## pepA Cytosol aminopeptidase in Pseudomonas aeruginosa [O68822]

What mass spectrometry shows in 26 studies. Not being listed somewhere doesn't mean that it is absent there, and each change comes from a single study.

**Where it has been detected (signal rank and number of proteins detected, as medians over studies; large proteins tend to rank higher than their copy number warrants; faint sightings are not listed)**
cultured cells (Pseudomonas aeruginosa with Pseudomonas phage phiKZ) — no. 210 of 3000 (2 studies, 130 to 280)
cultured cells — no. 240 of 2600 (21 studies, middle half 120 to 290)
pellicle biofilm — no. 220 of 1800 (1 study)
intracellular in epithelial cells (Pseudomonas aeruginosa with Homo sapiens) — no. 380 of 4200 (1 study)
cultured cells (Pseudomonas aeruginosa with Pseudomonas phage WCHPA-P1) — no. 370 of 3400 (1 study)

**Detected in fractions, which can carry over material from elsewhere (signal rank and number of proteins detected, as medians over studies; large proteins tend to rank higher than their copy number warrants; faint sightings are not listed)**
cultured cells, polyphosphate granule-enriched pellet — no. 16 of 720 (1 study)
cultured cells, extracellular vesicles — no. 110 of 1500 (2 studies, 50 to 170)
cultured cells, outer membrane — no. 150 of 490 (1 study)
cultured cells, membranes — no. 990 of 3600 (1 study)

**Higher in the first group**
oxaborole-resistant mutant 5 vs wild type [Pseudomonas aeruginosa cultured in LB medium to early stationary phase]: 1.6x (n=4)
oxaborole-resistant mutant 7 vs wild type [Pseudomonas aeruginosa cultured in LB medium to early stationary phase]: 1.6x (n=4)
10 µM D3 vs DMSO [Pseudomonas aeruginosa PAO1 cells]: 2.1x (n=4)

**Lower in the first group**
nutrient-replete growth vs 48 h nitrogen starvation [Pseudomonas aeruginosa UCBPP-PA14 cells in MOPS minimal medium]: 1.7x (n=4)